Title: PRMT11 (Protein arginine N-methyltransferase 1.1) in Arabidopsis thaliana

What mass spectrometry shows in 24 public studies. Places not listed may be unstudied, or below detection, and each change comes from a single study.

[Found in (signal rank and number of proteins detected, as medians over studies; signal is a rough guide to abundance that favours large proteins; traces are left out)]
- mature pollen	no. 590 of 3700 (1 study)
- cell suspension culture	no. 1200 of 4800 (1 study)
- root	no. 1700 of 4700 (2 studies, 1400 to 2000)
- cultured cells	no. 1600 of 3500 (3 studies, 930 to 1700)
- seed	no. 2500 of 7800 (1 study)
- leaf	no. 2300 of 4300 (1 study)
- shoot	no. 2400 of 4100 (2 studies, 2300 to 2400)
- seedling	no. 2800 of 5800 (7 studies, 750 to 3400)
- whole plant	no. 2900 of 4600 (5 studies, 1600 to 6100)

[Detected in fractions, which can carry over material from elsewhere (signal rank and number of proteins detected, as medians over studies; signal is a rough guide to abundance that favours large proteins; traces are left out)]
- cell suspension culture, soluble fraction	no. 560 of 6000 (1 study)

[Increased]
- phosphate vs phosphate-starved [Arabidopsis thaliana suspension cell cultures]: 1.7-fold (n=4)
- imbibed (48 h) vs freshly harvested seeds, polysomal fraction [seeds of Arabidopsis thaliana accession Col-0]: 4.1-fold (n=3)
- gun1-101 clpc1 double mutant (20 days) vs wild type (11 days) [seedlings of Arabidopsis thaliana Col-0]: 2.4-fold (n=3)